Triticum aestivum LOC123123360 (DUF642 domain-containing protein) [A0A3B6N068]

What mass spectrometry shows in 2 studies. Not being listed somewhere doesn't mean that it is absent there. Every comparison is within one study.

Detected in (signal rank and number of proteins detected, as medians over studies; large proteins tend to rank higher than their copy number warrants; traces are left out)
* leaf | no. 630 of 4100 (1 study)
* root | no. 4000 of 6100 (1 study)

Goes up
* drought (20% PEG-6000, 8 days) vs control — leaves of hydroponically grown wheat seedlings (cultivar Leningradskaya 6) — 1.4× (n=3)